# Caenorhabditis elegans C-type LECtin (clec-186)

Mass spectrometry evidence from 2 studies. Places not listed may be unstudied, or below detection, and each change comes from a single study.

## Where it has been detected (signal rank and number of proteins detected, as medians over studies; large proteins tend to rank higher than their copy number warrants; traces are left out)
• intestine | rank 1400 of 2100 (1 study)

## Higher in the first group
• whole L1 larvae of Caenorhabditis elegans (wild type N2) | UV-B (60 mJ/cm2, 6 h) vs mock treatment | 3.7-fold (n=5)
• whole L1 larvae of Caenorhabditis elegans lin-52(n771) mutants | UV-B (60 mJ/cm2, 6 h) vs mock treatment | 2.2-fold (n=5)